# TAF11, Transcription initiation factor TFIID subunit 11, Homo sapiens

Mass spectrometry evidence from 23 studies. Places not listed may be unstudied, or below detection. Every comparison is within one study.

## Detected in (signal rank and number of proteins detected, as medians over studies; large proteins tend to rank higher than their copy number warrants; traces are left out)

- HEK293T cells	rank 4300 of 7000 (2 studies, 4100 to 4500)
- SEM cells	rank 4800 of 8100 (1 study)
- MCF7 cells	rank 4400 of 6600 (1 study)
- HepG2 cells	rank 4700 of 7200 (2 studies, 4100 to 5200)
- mammary xenograft tumor (Homo sapiens with Mus musculus)	rank 5300 of 8100 (1 study)
- ovarian tumor	rank 5800 of 8900 (1 study)
- OCI-Ly1 cells	rank 5500 of 7900 (1 study)
- HEK293 cells	rank 6100 of 9300 (2 studies, 4600 to 7500)
- Flp-In T-REx 293 cells	rank 5800 of 8300 (1 study)
- LS180 cells	rank 6800 of 11000 (1 study)

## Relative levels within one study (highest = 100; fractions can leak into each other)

- fractions of neural stem cells: nucleus 100, whole 35, cytosol 21

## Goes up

- human HEK293T cells | MG132 vs DMSO in complete medium | 1.9x (n=4)
- human HEK293T cells | MLN4924 vs DMSO in complete medium | 1.7x (n=4)
- human HMC3 microglial cells | narciclasine (24 h) vs DMSO | 1.7x (n=3)

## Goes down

- primary B cells isolated from human peripheral blood and cultured | EBV infection (4 days) vs uninfected | 1.4x (n=3)
- primary B cells isolated from human peripheral blood and cultured | EBV infection (7 days) vs uninfected | 1.5x (n=3)
- primary B cells isolated from human peripheral blood and cultured | EBV infection (14 days) vs uninfected | 1.4x (n=3)
- primary B cells isolated from human peripheral blood and cultured | EBV infection (28 days) vs uninfected | 1.5x (n=3)
- human HEK293T cells | cysteine-free medium vs complete medium (24 h) | 1.8x (n=4)
- human iPSC-derived cells carrying doxycycline-inducible NGN2, cultured feeder-free | day 14 of neuronal induction vs undifferentiated iPSCs | quantified only in iPSC (n=3)
- human iPSC-derived endothelial cells vs human induced pluripotent stem cells | iPSC-derived endothelial cells (day 21) vs undifferentiated iPSCs | 2.7x (n=3)
- human MDA-MB-231 breast cancer cells | palbociclib (7 days) vs DMSO, in serum-containing medium | 1.6x (n=2)
- human MDA-MB-231 breast cancer cells | palbociclib (7 days) vs DMSO, serum-free medium for the last 24 h | 1.3x (n=3)
- human OMM2.5 uveal melanoma cells expressing Cas9 with a doxycycline-inducible CDS2 sgRNA | doxycycline-induced CDS2 knockout vs DMSO vehicle | 1.3x (n=3)
- PMA-differentiated human THP-1 macrophages | MVA infection (12 h) vs mock-infected (12 h) | 1.5x (n=2)

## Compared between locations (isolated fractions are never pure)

- Homo sapiens CD4+ T cells | nucleus vs cytosol, resting cells | 8.3x higher (n=3)
- human neural stem cells | nucleus vs whole cell input | 2.8x higher (n=4)
- human neural stem cells | nucleus vs cytosol | 4.5x higher (n=4)

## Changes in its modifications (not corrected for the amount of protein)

- S7 phosphorylation (Q15544): human pluripotent stem cells differentiating into cerebral organoids | 4 days vs 0 min of differentiation | 2x higher (n=4)
- S7 phosphorylation (Q15544): human pluripotent stem cells differentiating into cerebral organoids | 8 days vs 0 min of differentiation | 1.8x higher (n=4)
- S7 phosphorylation (Q15544): human U251 glioblastoma cells | 10 µM ALGERNON (72 h) vs untreated | 1.6x lower (n=4)